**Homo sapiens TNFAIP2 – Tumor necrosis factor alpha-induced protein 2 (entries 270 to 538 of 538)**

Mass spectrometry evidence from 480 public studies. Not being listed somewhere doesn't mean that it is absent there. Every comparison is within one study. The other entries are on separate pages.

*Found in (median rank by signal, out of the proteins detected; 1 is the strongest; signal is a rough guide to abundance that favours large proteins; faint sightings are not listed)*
metastatic pancreatic ductal adenocarcinoma tumor; no. 3800 of 7000 (1 study)
glioblastoma cells; no. 3700 of 6800 (4 studies, 2200 to 6600)
leukemic stem/progenitor cells; no. 4000 of 7800 (1 study)
mesenchymal stem cells; no. 3600 of 6300 (1 study)
LM3 cells; no. 3300 of 5300 (1 study)
HEL cells; no. 3400 of 5500 (1 study)
fibroblasts (Homo sapiens with Murine respirovirus); no. 3900 of 7300 (1 study)
giant cell tumor of bone cells; no. 3800 of 7000 (1 study)
CaOV3 cells; no. 3200 of 5000 (1 study)
K562 cells; no. 3800 of 7000 (9 studies, middle half 2900 to 4600)
placenta barrier model; no. 3800 of 7000 (1 study)
colorectal cancer organoids; no. 3700 of 6400 (1 study)
subcutaneous adipose tissue; no. 3200 of 4800 (2 studies, 2700 to 3700)
Mono-Mac-6 cells; no. 3600 of 6000 (1 study)
peripheral blood AML blasts; no. 3500 of 5500 (1 study)
BT-474 cells; no. 3200 of 4800 (1 study)
HCT116 cells; no. 3800 of 6700 (9 studies, middle half 3100 to 4100)
VCaP cells; no. 3900 of 7100 (1 study)
germinal vesicle oocytes; no. 3700 of 6000 (1 study)
kidney tubules; no. 3300 of 5000 (1 study)
embryonic stem cells; no. 4500 of 8900 (1 study)
U1 cells (Homo sapiens with Human immunodeficiency virus 1); no. 3800 of 6400 (1 study)
OCI-AML3 cells; no. 3700 of 6000 (1 study)
SNU-C5 cells (Homo sapiens with Escherichia coli); no. 4600 of 9100 (1 study)
fibroblasts; no. 4100 of 7000 (2 studies, 3900 to 4300)
cancer cell lines; no. 4000 of 6600 (1 study)
AML cells; no. 3900 of 6200 (2 studies, 3300 to 4400)
EOL-1 cells; no. 3800 of 5900 (1 study)
PL-21 cells; no. 3700 of 5700 (1 study)
midbrain organoids; no. 3900 of 6300 (1 study)
mobilized peripheral blood CD34+ cells; no. 4600 of 8300 (1 study)
HFFF-TERT fibroblasts (Homo sapiens with Vaccinia virus); no. 4200 of 6900 (2 studies, 3400 to 5100)
PC-3 cells; no. 4300 of 7100 (2 studies, 3400 to 5200)
osteoblasts; no. 4300 of 7100 (1 study)
HFFF-TERT fibroblasts; no. 4300 of 6900 (2 studies, 3400 to 5100)
Calu-3 cells (Homo sapiens with Severe acute respiratory syndrome coronavirus 2); no. 4500 of 7500 (2 studies, 4200 to 4800)
hTERT RPE-1 cells; no. 4600 of 7800 (2 studies, 4400 to 4800)
valve interstitial cells; no. 4500 of 7600 (1 study)
liver metastasis; no. 4400 of 7000 (1 study)
MM6 cells; no. 4000 of 5900 (1 study)
MOLM-13 cells; no. 4600 of 7600 (2 studies, 3700 to 5400)
1BR3-hTERT cells; no. 4500 of 7400 (1 study)
SNU-C5 cells; no. 4700 of 8000 (1 study)
bone marrow mesenchymal stromal cells; no. 4000 of 5800 (1 study)
foreskin fibroblasts; no. 4500 of 7200 (1 study)
cholangiocytes; no. 4600 of 7500 (1 study)
kidney cortex; no. 4200 of 6200 (1 study)
SK-MEL-147 cells; no. 4800 of 8000 (1 study)
induced neurons; no. 4700 of 7600 (1 study)
myocardium; no. 4200 of 6000 (1 study)
U937 cells; no. 4500 of 6800 (2 studies)
colon goblet cells; no. 4500 of 6800 (1 study)
LS180 cells; no. 5700 of 11000 (1 study)
KBM-7 cells; no. 4800 of 7500 (1 study)
HFFF-TERT fibroblasts (Homo sapiens with Human betaherpesvirus 5); no. 4600 of 7000 (2 studies, 3800 to 5400)
Ramos cells; no. 4500 of 6600 (1 study)
OV81.2 cells; no. 4700 of 7200 (1 study)
cultured cancer cells; no. 5100 of 8300 (1 study)
gastric cancer cell lines; no. 4900 of 7500 (1 study)
fibroblasts (Homo sapiens with Human betaherpesvirus 5); no. 4800 of 6900 (1 study)
HEK293 cells; no. 6000 of 11000 (1 study)
MCF7 and T47D cells; no. 5100 of 7400 (1 study)
RKO cells; no. 5100 of 7300 (1 study)
IMR-90 cells; no. 5700 of 8500 (1 study)

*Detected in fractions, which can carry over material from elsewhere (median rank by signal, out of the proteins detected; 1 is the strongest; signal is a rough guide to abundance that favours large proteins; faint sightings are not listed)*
RT4 cells, amyloid fraction; no. 30 of 1300 (1 study)
DOK cells, migrasomes; no. 40 of 2300 (1 study)
MT-2 cells, extracellular vesicles (Homo sapiens with human T-lymphotropic virus 1); no. 120 of 570 (1 study)
C91/PL cells, virions (Homo sapiens with Human T-lymphotropic virus 1); no. 240 of 2100 (1 study)
BxPC-3 cells, extracellular vesicles (Homo sapiens with Rattus norvegicus); no. 190 of 960 (1 study)
NCI-H358 cells in decellularized lung scaffold, extracellular matrix extract (Homo sapiens with Rattus norvegicus); no. 340 of 3000 (1 study)
BxPC-3 cells, extracellular vesicles; no. 180 of 650 (1 study)
bronchial epithelial cells, mucus; no. 500 of 4000 (1 study)
nasal epithelial cells, mucus; no. 530 of 4000 (1 study)
PANC-1 cells, extracellular vesicles; no. 490 of 2500 (1 study)
A549 cells, early endosomes (Homo sapiens with Influenza A virus); no. 850 of 7400 (1 study)
fibroblasts, organelles (Homo sapiens with Murine respirovirus); no. 960 of 6700 (1 study)
pancreatic cancer cell lines, nucleus; no. 630 of 2800 (1 study)
MCF10A cells, extracellular vesicles; no. 560 of 2100 (1 study)
ascites, extracellular vesicles; no. 790 of 2900 (1 study)
A549 cells, late endosomes (Homo sapiens with Influenza A virus); no. 1200 of 7200 (1 study)
PC-3 cells, membranes; no. 1400 of 4600 (1 study)
fibroblasts, nucleus (Homo sapiens with Murine respirovirus); no. 1700 of 6600 (1 study)

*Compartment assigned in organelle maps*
cytosol; NCI-H2009 cells, SGBS adipocytes
cytoplasm; liver

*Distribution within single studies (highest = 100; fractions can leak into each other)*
biliary tract cancer cell lines 100, pleura cancer cell lines 65, ovary cancer cell lines 60, kidney cancer cell lines 60, down to soft tissue cancer cell lines 12
HCC70 cells 100, HCC1187 cells 99, HCC1937 cells 55, BT-549 cells 28, down to LCC2 cells 20
SUM149PT cells 100, MDA-MB-157 cells 29, HCC38 cells 25, BT-20 cells 25, down to T47D cells 13
HCC1937 cells 100, MDA-MB-231 cells 94, MDA-MB-468 cells 74, BT-549 cells 24, down to MDA-MB-453 cells 23
Kupffer cells 100, hepatic stellate cells 33, liver sinusoidal endothelial cells 30
embryoid bodies 100, foreskin fibroblasts 83, embryonic stem cells 54
MM1 cells 100, ML-2 cells 67, SKM-1 cells 59, THP-1 cells 57, down to KG-1a cells 4
SK-MEL-3 cells 100, A375 cells 45, SK-MEL-1 cells 38, SH-4 cells 38, down to RPMI-7951 cells 31
CCRF-SB cells 100, COG-LL-356h cells 72, PF-382 cells 70, BE-13 cells 40, down to Jurkat cells 3
SU.86.86 cells 100, KYSE-270 cells 34, COR-L24 cells 3, TT cells 2
CAL-33 cells 100, SK-N-AS cells 86, Jurkat cells 30, HEK293T cells 30
stromal vascular fraction 100, white adipose tissue 33, adipocytes 30
PLC/PRF/5 cells 100, SNU-387 cells 60, SNU-182 cells 53, HLF cells 35, down to HepG2 cells 1
A431 cells 100, SK-MEL-147 cells 35, NCI-H1975 cells 29, LPS141 cells 28, down to BLM cells 8
SW1990 cells 100, AsPC-1 cells 89, HPAC cells 80, Panc 10.05 cells 52, down to MIA PaCa-2 cells 22
NCI-H1975 cells culture medium 100, NCI-H1437 cells culture medium 50
PANC-1 cells 100, PANC-1 and stellate cell co-culture 87
OVSAHO cells 100, IGROV1 cells 77, A2780 cells 73, KURAMOCHI cells 64, down to CaOV3 cells 29
NOMO-1 cells 100, K562 cells 36, MOLM-16 cells 12
fractions of MDA-MB-231 cells: small extracellular vesicles 100, motile vesicles 94, blebbisomes 59, large extracellular vesicles 26

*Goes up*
human A549 lung adenocarcinoma cells | bleomycin (60 ug/mL, 72 h) vs DMSO control | 1.6x (n=5)
human A549 lung carcinoma cells | cisplatin vs dimethylformamide vehicle | 1.9x (n=5)
human A549-ACE2 cells | SARS-CoV-2 infection (24 h) vs uninfected | 1.7x (n=2)
human stem cell-derived lung alveolar type II epithelial cells | nsp15 H235A EndoU mutant vs wild-type SARS-CoV-2 (72 h) | 1.9x (n=3)
human stem cell-derived lung alveolar type II epithelial cells | nsp15 K290A EndoU mutant vs wild-type SARS-CoV-2 (72 h) | 2x (n=3)
human acute myeloid leukaemia cells | TGS1 knockdown vs control shRNA | 1.8x (n=3)
primary human brain astrocytes cultured from healthy cortical tissue | SARS-CoV-2 infection vs mock | 1.9x (n=3)
primary human brain astrocytes cultured from healthy cortical tissue | HIV-1 and SARS-CoV-2 co-infection vs mock | 1.8x (n=3)
primary B cells isolated from human peripheral blood and cultured | EBV infection (4 days) vs uninfected | 2.1x (n=3)
primary B cells isolated from human peripheral blood and cultured | EBV infection (14 days) vs uninfected | 3.5x (n=3)
primary B cells isolated from human peripheral blood and cultured | EBV infection (28 days) vs uninfected | 4x (n=3)
chromatin fraction of human BLaER1 cells | 24 h after induction vs uninduced, both DMSO vehicle | 1.8x (n=3)
chromatin fraction of human BLaER1 cells | ML-792 (SUMOi) vs DMSO, 24 h after induction | 3.6x (n=3)
human blood outgrowth endothelial cells grown in culture | interferon gamma vs untreated | 3.6x (n=3)
cultured human brain endothelial cells | interferon gamma vs untreated | 5.5x (n=3)
primary normal human bronchial epithelial cells (NHBE) grown in culture | DZNep vs vehicle, mock-infected | 2.3x (n=6)
primary normal human bronchial epithelial cells (NHBE) grown in culture | DZNep vs vehicle, SARS-CoV infected | 1.6x (n=6)
primary normal human bronchial epithelial cells (NHBE) grown in culture | SARS-CoV-2 infection vs mock, both vehicle-treated | 2.1x (n=6)
human Calu-3 cells | SARS-CoV-2 infection (24 h) vs mock | 1.7x (n=3)
human Calu-3 lung adenocarcinoma cells | alpha variant SARS-CoV-2 (7 days) vs not infected | 1.4x (n=3)
colon mucosa from surgical resections of humans | inflamed Crohn's disease vs non-IBD control | 1.6x (n=8)
cultured human cells | covalent PIN1 inhibitor CL71 vs DMSO | 1.3x (n=2)
embryoid bodies differentiated from human HS980 embryonic stem cells vs human HS980 embryonic stem cells | embryoid body differentiation vs undifferentiated stem cells | 1.7x (n=3)
subcellular fractions of human fibroblast cells | Sendai virus infection vs uninfected | 1.9x (n=3)
human fibroblast cells | Sendai virus (6 h) vs uninfected | 1.7x (n=2)
human fibroblast cells | Sendai virus (8 h) vs uninfected | 3.3x (n=2)
human gingival fibroblasts cultured in vitro | HSV-1 infection 36 h vs 0 h | 2x (n=3)
human gingival fibroblasts cultured in vitro | HSV-1 infection 48 h vs 0 h | 2.3x (n=3)
human gingival fibroblasts cultured in vitro | HSV-1 infection 72 h vs 0 h | 2.4x (n=3)
human HCT116 cells with auxin-inducible degron-tagged UPF1 | auxin-induced UPF1 depletion (24 h) vs DMSO | 1.9x (n=4)
human embryonic stem cell-derived skeletal muscle myotubes (GENEA016 line) differentiated in culture | testosterone, follistatin and myokine cocktail combined vs untreated | 1.6x (n=3)
human embryonic stem cell-derived skeletal muscle myotubes (GENEA016 line) differentiated in culture | follistatin vs untreated | 2x (n=3)
human HL-60 acute myeloid leukemia cells | venetoclax-azacitidine resistant subline vs parental | 3.6x (n=4)
human HL-60 clone 15 cells | sodium butyrate (0.5 mM, 5 days) vs undifferentiated | 1.9x (n=4)
human HL-60 clone 15 cells | sodium butyrate plus IL-5 (5 days) vs undifferentiated | 2x (n=4)
human HT-1080 fibrosarcoma cells | elesclomol with CuCl2 vs vehicle (DMSO) | 1.4x (n=3)
NP-40-insoluble fraction of human IMR90 lung fibroblasts | replicative senescent vs proliferative | 2.9x (n=4)
NP-40-insoluble fraction of human IMR90 lung fibroblasts | replicative senescent vs proliferative, both ATP-supplemented | 3.3x (n=4)
NP-40-soluble fraction of human IMR90 lung fibroblasts | replicative senescent vs proliferative | 5.8x (n=4)
NP-40-soluble fraction of human IMR90 lung fibroblasts | replicative senescent vs proliferative, both ATP-supplemented | 3.5x (n=4)
total lysate of human IMR90 lung fibroblasts | replicative senescent vs proliferative | 3.3x (n=4)
proliferative early-passage human IMR90 lung fibroblasts | DMAG-17 (3 days) vs untreated | 1.7x (n=3)
human IMR90 lung fibroblasts | replicative senescent vs proliferative cells | 2.4x (n=4)
human IMR90 lung fibroblasts | replicative senescence vs proliferative cells | 3x (n=4)
human IMR90 lung fibroblasts | replicative senescence vs proliferative | 2.9x (n=4)
human IMR90 lung fibroblasts | replicative senescence vs proliferative, both treated with 8 uM Bortezomib for 4 h | 2.6x (n=4)
human iPSC-derived cells carrying doxycycline-inducible NGN2, cultured feeder-free | day 7 of neuronal induction vs undifferentiated iPSCs | 10x (n=3)
human iPSC-derived cells carrying doxycycline-inducible NGN2, cultured feeder-free | day 14 of neuronal induction vs undifferentiated iPSCs | 5.6x (n=3)
intestinal biopsies (ileum or colon) from newly diagnosed, treatment-naive patients and healthy controls | Crohn's disease vs healthy control | 1.8x (n=67)
small extracellular vesicles from the supernatant of human iPSC-derived astrocytes | TNFα and IL-1β stimulation (7 days) vs unstimulated | quantified only in TNFα+IL-1β D7 (n=5)
human iPSC-derived macrophages (KOLF2 line) differentiated in culture | LPS (24 h) vs unstimulated | 2.7x (n=3)
human iPSC-derived microglia from healthy control lines | LPS (100 ng/ml, 24 h) vs untreated | 2.7x (n=2, technical repeats)
human Ff-I01 iPSCs differentiated into hepatocyte-like cells in 2D culture | day 4 of differentiation vs day 0 iPSCs | 3.5x (n=2)
human Ff-I01 iPSCs differentiated into hepatocyte-like cells in 2D culture | day 17 of differentiation vs day 0 iPSCs | 2.6x (n=2)
human Ff-I01 iPSCs differentiated into hepatocyte-like cells in 2D culture | day 21 of differentiation vs day 0 iPSCs | 4.4x (n=3)
human jejunal enteroids derived from adult stem cells | basal-out suspension culture vs Matrigel culture, both in differentiation medium for 6 days | 5.2x (n=4)
human jejunal enteroids derived from adult stem cells | apical-out suspension culture vs Matrigel culture, both in differentiation medium for 6 days | 8.6x (n=4)
human K029A melanoma cells | chronic BRAF-inhibitor resistant vs parental, both DMSO-treated | 3.5x (n=3)
lysosomes isolated by Lyso-IP from human K562 CRISPRi cells (total lysosomal extract) | MYLIP knockdown vs non-targeting control | 1.4x (n=3)
cultured human kidney endothelial cells | interferon gamma vs untreated | 4.9x (n=3)
immortalized human KM155C25 skeletal muscle satellite cells | differentiation day 1 (24 h) vs proliferating myoblasts (day -1) | 1.9x (n=3)
immortalized human KM155C25 skeletal muscle satellite cells | differentiation day 2 (48 h) vs proliferating myoblasts (day -1) | 2.1x (n=3)
immortalized human KM155C25 skeletal muscle satellite cells | differentiation day 3 (72 h) vs proliferating myoblasts (day -1) | 2.3x (n=3)
immortalized human KM155C25 skeletal muscle satellite cells | differentiation day 4 (96 h) vs proliferating myoblasts (day -1) | 1.8x (n=3)
formalin-fixed paraffin-embedded liver tissue from patients with hepatocellular carcinoma | lymphocyte-rich hepatocellular carcinoma vs adjacent normal tissue | 1.6x (n=13)
cultured human lung endothelial cells | interferon gamma vs untreated | 3.9x (n=3)
cultured human lung microvascular endothelial cells | TNF (24 h) vs untreated | 2.3x (n=3)
cytosolic fraction of human MB135 myoblasts with inducible PABPN1 Ala16 | doxycycline-induced expanded PABPN1 (Ala16) vs vehicle | 1.7x (n=3)
human MDA-MB-231 breast cancer cells | palbociclib (7 days) vs DMSO, in serum-containing medium | 2.1x (n=2)
human MDA-MB-231 breast cancer cells | palbociclib (7 days) vs DMSO, serum-free medium for the last 24 h | 1.7x (n=3)
human MDA-MB-231 triple-negative breast cancer cells | radioresistant vs parental (radiosensitive) | 2.2x (n=3)
human MDA-MB-468 breast cancer cells | CD44 siRNA knockdown vs control | 1.3x (n=3)
human monocyte-derived dendritic cells differentiated in culture from blood monocytes | LPS (4 h) vs untreated | 2.5x (n=5)
in vitro polarized macrophages derived from blood monocytes of healthy donors | M1 polarization (LPS + IFN-gamma) vs M2 polarization (IL-4 + IL-13) | 2.3x (n=3)
human OE33 oesophageal adenocarcinoma cells | radioresistant OE33R vs parental radiosensitive OE33P | 2.5x (n=4)
human epithelial ovarian cancer cells | re-adherent cells vs spheroids | 1.4x (n=3)
human PANC-1 pancreatic cancer cells | RMC-7977 (168 h) vs DMSO | 2.7x (n=3)
pancreatic cells differentiated in vitro from human embryonic stem cell line HUES8 | day 59 duct-like organoids vs day 13 pancreatic progenitors | 2.8x (n=3)
human PaTu-8902 pancreatic cancer cells | 5 uM brequinar (24 h) vs DMSO | 1.3x (n=3)
human PaTu-8902 pancreatic cancer cells | 500 nM brequinar (7 days) vs DMSO | 1.5x (n=3)
human PaTu-8902 pancreatic cancer cells | 5 uM brequinar (7 days) vs DMSO | 2.1x (n=3)
human PaTu-8988T pancreatic cancer cells | 5 uM brequinar (24 h) vs DMSO | 1.5x (n=3)
human PC-3 prostate cancer cells | long-term zinc treatment vs untreated | 8.9x (n=3)
human ReNcell neural stem cells differentiated into neurons | day 8 vs day 0 of neuronal induction, 2D culture | 1.9x (n=2)
human SEM B-cell acute lymphoblastic leukemia cells carrying an auxin-inducible degron on CTCF | CTCF degradation by IAA (48 h) vs untreated | 1.6x (n=3)
human SK-HEP-1 hepatocellular carcinoma cells | 3D culture vs 2D culture | 4.2x (n=4)
full-thickness skin biopsies from leg wounds of healthy older adults | 2 days after wounding vs 1 day after wounding | 1.4x (n=14)
human SK-MEL-2 melanoma cells | CDS2 knockout vs control sgRNA | 1.5x (n=4)
human SKOV3-IP1 ovarian cancer cells | 500 nM decitabine vs untreated | 5.3x (n=3)
human T24 bladder cancer cells | 300 nM violacein (24 h) vs DMSO vehicle | 4.2x (n=5)
human THP-1 monocytic cells | LPS (100 ng/ml, 24 h) vs untreated | 6.4x (n=3)
PMA-differentiated human THP-1 cells expressing dCas9-KRAB (CRISPRi) | LPS (100 ng/ml, 8 h) vs unstimulated | 14x (n=6)
PMA-differentiated human THP-1 macrophages | LPS + IFNγ (48 h) vs PBS control | 22x (n=4)
PMA-differentiated human THP-1 macrophages | M1-like polarization (IFN-gamma + LPS) vs M0 macrophages | 2.1x (n=3)
human U1 promonocytic cells latently infected with HIV-1 | DON vs untreated | 1.3x (n=3)
human U1 promonocytic cells latently infected with HIV-1 | DON plus prostratin vs untreated | 1.3x (n=3)
human U251 glioblastoma cells under continuous temozolomide treatment | temozolomide for 6 days vs untreated | 1.6x (n=5)
human umbilical vein endothelial cells (HUVEC) cultured under flow or static conditions | laminar shear stress vs static | 1.9x (n=4)
human umbilical vein endothelial cells (HUVEC) cultured under flow or static conditions | laminar vs oscillatory shear stress | 2x (n=4)
urothelial bladder cancer tissue from patients | stage T1 grade 2-3 vs stage Ta grade 1 tumours | 6.5x (n=6)

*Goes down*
human 22Rv1 prostate cancer cells vs human RWPE-1 benign prostate epithelial cells | 22Rv1 prostate cancer cells vs benign RWPE-1 cells, both in MEM | 3.3x (n=3)
adrenal gland tissue from children | adrenocortical tumour vs normal adrenal tissue | 1.9x (n=32)
sorted CD14++CD16- classical blood monocytes of adults | ARDS vs healthy control | 1.9x (n=4)
surgically resected breast tissue from patients with triple-negative breast cancer | triple-negative breast tumor vs matched adjacent non-tumor tissue | 1.9x (n=9)
human BT-549 breast cancer cells vs human MCF-10A breast epithelial cells | BT-549 triple-negative breast cancer cells vs non-tumorigenic MCF-10A cells | 1.8x (n=9)
brain microvessels isolated from post-mortem human cortex | development group (neonates and infants) vs children and adults | 5.8x (n=10)
human CRL-1620 brain cancer cells | Plasmax vs DMEM culture medium | 1.9x (n=3)
human DLD-1 colorectal cancer cells | WEHI-092 (10 µM, 6 h) vs DMSO | quantified only in DMSO 6 h (n=5)
human DLD-1 colorectal adenocarcinoma cells | WEHI-092 (6 h) vs DMSO | quantified only in control 6 h (n=5)
H9 human embryonic stem cells differentiating into induced neurons by NGN2 induction | day 1 vs day 0 of neuronal differentiation | 2x (n=2)
H9 human embryonic stem cells differentiating into induced neurons by NGN2 induction | day 2 vs day 0 of neuronal differentiation | 4x (n=2)
H9 human embryonic stem cells differentiating into induced neurons by NGN2 induction | day 4 vs day 0 of neuronal differentiation | 5.5x (n=2)
H9 human embryonic stem cells differentiating into induced neurons by NGN2 induction | day 6 vs day 0 of neuronal differentiation | 7.4x (n=2); this study has 3 more such comparisons
human induced pluripotent stem cells 201B7 vs human dermal fibroblasts HDF1388 in culture | iPSC 201B7 vs parental dermal fibroblasts | quantified only in Fibroblasts (n=3)
human Ff-I01 iPSCs differentiated into hepatocyte-like cells in 2D culture | day 11 of differentiation vs day 0 iPSCs | 1.7x (n=3)
human JMSU1 bladder cancer cells | erdafitinib-resistant vs parental | 2.2x (n=3)
primary human kidney proximal tubular epithelial cells (hTECs) expanded in culture | TGF-β for 48 h (samples labelled tgfb_1ug) vs untreated | 1.4x (n=3)
primary human kidney proximal tubular epithelial cells (hTECs) expanded in culture | TGF-β for 48 h (samples labelled tgfb_2ug) vs untreated | 1.4x (n=3)
human LNCaP prostate cancer cells vs human RWPE-1 benign prostate epithelial cells | LNCaP prostate cancer cells vs benign RWPE-1 cells, both in MEM | quantified only in RWPE-1 MEM (n=3)
human LX-2 hepatic stellate cell line lysates | TGF-β1 vs untreated | 1.6x (n=6)
monocyte-derived myeloid cells from healthy human blood donors vs monocytes from healthy human blood donors | M2 macrophages vs monocytes | 2.1x (n=3)
human macrophages cultured on type I collagen | M2a vs M1 polarization, both in 2D culture | 3.4x (n=2)
primary human monocyte-derived macrophages differentiated in vitro from blood CD14+ monocytes | M2a (M-CSF, then IL-4 and IL-13) vs M1 (GM-CSF, then LPS and IFN-γ) | 5.5x (n=4)
primary human monocyte-derived macrophages differentiated in vitro from blood CD14+ monocytes | M2c (M-CSF, then IL-10) vs M1 (GM-CSF, then LPS and IFN-γ) | 5.3x (n=4)
primary human myotubes differentiated in culture from skeletal muscle myoblasts in serum-free medium | day 10 vs day 1 of differentiation, without IGF1 | 1.7x (n=4)
primary human myotubes differentiated in culture from skeletal muscle myoblasts in serum-free medium | day 10 vs day 1 of differentiation, with IGF1 | 2.2x (n=4)
human PC3 prostate cancer cells vs human RWPE-1 benign prostate epithelial cells | PC3 prostate cancer cells vs benign RWPE-1 cells, both in MEM | 2.6x (n=3)
human ReNcell neural stem cells differentiated into neurons | day 3 vs day 0 of neuronal induction, 3D culture | 1.5x (n=2)
right ventricular myocardium of human hearts | HFrEF without right ventricular dysfunction vs non-failing donor hearts | 3.1x (n=10)
in vitro differentiated human SGBS adipocytes | rosiglitazone vs DMSO (4 days) | 1.7x (n=4)
in vitro differentiated human SGBS adipocytes | 10 µM TBBPS vs DMSO (4 days) | 1.7x (n=4)
in vitro differentiated human SGBS adipocytes | 10 µM TCBPS vs DMSO (4 days) | 1.5x (n=4)
in vitro differentiated human SGBS adipocytes | rosiglitazone vs DMSO (8 days) | 2.3x (n=3); this study has 2 more such comparisons
human SW620 colorectal adenocarcinoma cells vs human SW480 colorectal adenocarcinoma cells | SW620 vs SW480 cells | 1.4x (n=3)
human U251 glioblastoma cells | 10 µM L41 (72 h) vs untreated | 1.7x (n=3)

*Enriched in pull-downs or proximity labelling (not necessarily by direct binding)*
anti-HA pull-downs from human A549 cells constitutively expressing HA-tagged proteins | HA-ATL3 pull-down vs HA tag alone, mock-infected | quantified only in ATL3 mock (n=4)
RNA pull-downs from nuclear extract of human cultured cells | unmodified AMANZI A RNA pull-down vs sense control RNA pull-down | quantified only in AMANZI A unmodified (n=3)
anti-FLAG pull-downs from human HaCaT keratinocytes expressing FLAG-tagged dengue virus envelope protein | wild-type envelope pull-down vs control pull-down | 4.6x (n=3)
anti-FLAG pull-downs from human HaCaT keratinocytes expressing FLAG-tagged dengue virus envelope protein | E273T envelope pull-down vs control pull-down | 8.3x (n=3)
anti-ADAR1 pull-downs from human Flp-In T-REx 293 cells vs anti-IgG pull-downs from human Flp-In T-REx 293 cells | anti-ADAR1 IP vs IgG IP | quantified only in ADAR1 IP (n=6)
anti-FLAG pull-downs from human MDA-MB-231 cells | Flag-UBL3 pull-down vs Flag empty vector | 15x (n=3)
anti-FLAG pull-downs from human MDA-MB-231 cells | Flag-UBL3 pull-down vs Flag-UBL3 C113/114A mutant pull-down | 8.4x (n=3)
StcE E447D mucin pull-downs from human OVCAR-3 ovarian cancer cell lysate vs human OVCAR-3 ovarian cancer cell lysate | StcE E447D pull-down vs unenriched lysate | 12x (n=3)

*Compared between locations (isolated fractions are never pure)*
Homo sapiens | primary adipocytes vs stromal vascular fraction | 2.9x lower (n=7)
archival FFPE triple-negative breast cancer tissue, laser-microdissected cellular neighborhoods | immune-enriched vs tumor-enriched cellular neighborhood | 3.6x higher (n=4)
laser-microdissected epithelial cells from human fallopian tube lesions and high-grade serous carcinoma | FOXJ1-positive vs FOXJ1-negative epithelium | 2x lower (n=25)
Homo sapiens | foreskin fibroblasts vs HS980 embryonic stem cells | 1.5x higher (n=3)
Homo sapiens | hepatic stellate cells vs hepatocytes | quantified only in Stellate cells (n=3)
Homo sapiens | HepG2 cells vs PH5CH hepatocytes | 32x lower (n=3)
Homo sapiens | KURAMOCHI vs OVSAHO cells | 1.6x lower (n=6)
Homo sapiens | KURAMOCHI vs CAOV3 cells | 2.2x higher (n=6)
Homo sapiens | low-density vs normal-density neutrophils, both from G-CSF-treated donors | 2.6x lower (n=6)
Homo sapiens | low-density vs normal-density neutrophils, both after surgery | 8.8x lower (n=4)
Homo sapiens | islets vs exocrine tissue, non-pregnant | 1.8x lower (n=6)
Homo sapiens | fibroblast-like synoviocytes vs mesenchymal stromal cells | 11x higher (n=5)
Homo sapiens | whole adipose tissue vs stromal vascular fraction | 2.9x lower (n=7)

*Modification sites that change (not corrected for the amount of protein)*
S2 phosphorylation (Q03169): human OVCAR5 ovarian cancer cells | cisplatin for 24 h vs untreated, V5-CT45 cells | 4x higher (n=4)
S5 phosphorylation (Q03169): human OVCAR5 ovarian cancer cells | cisplatin for 24 h vs untreated, V5 control cells | 2x higher (n=4)
S5 phosphorylation (Q03169): human OVCAR5 ovarian cancer cells | cisplatin for 24 h vs untreated, V5-CT45 cells | 3.6x higher (n=4)
S637 phosphorylation (Q03169): human ML-1 cells | 10% serum (10 min) vs untreated | 2x higher (n=4)
S68 phosphorylation (Q03169): human MIA PaCa-2 cells | 10% serum (10 min) vs untreated | 5x lower (n=4)
S68 phosphorylation (Q03169): human ML-1 cells | 10% serum (10 min) vs untreated | 6.9x lower (n=4)
S68 phosphorylation (Q03169): primary human monocyte-derived macrophages differentiated in vitro from blood CD14+ monocytes | M2a (M-CSF, then IL-4 and IL-13) vs M1 (GM-CSF, then LPS and IFN-γ) | 6.1x lower (n=4)
S68 phosphorylation (Q03169): human PANC-1 pancreatic carcinoma cells | vvDD-IL2 vaccinia virus infection vs mock | 1.6x lower (n=4)